## Glutathione peroxidase (gpx) in Pseudomonas putida

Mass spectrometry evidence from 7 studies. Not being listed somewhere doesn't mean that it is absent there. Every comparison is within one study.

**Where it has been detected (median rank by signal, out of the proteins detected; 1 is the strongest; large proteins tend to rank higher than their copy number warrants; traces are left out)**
cultured cells: #1000 of 2100 (7 studies, 750 to 1300)

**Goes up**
Pseudomonas putida KT2440 CRISPRi strains engineered for isoprenol production | CRISPRi PP_0368+PP_0528+PP_0812 vs control strain | 1.7-fold (n=3)
Pseudomonas putida KT2440 CRISPRi strains engineered for isoprenol production | CRISPRi PP_0368+PP_0751+PP_0812+PP_0815 vs control strain | 1.7-fold (n=3)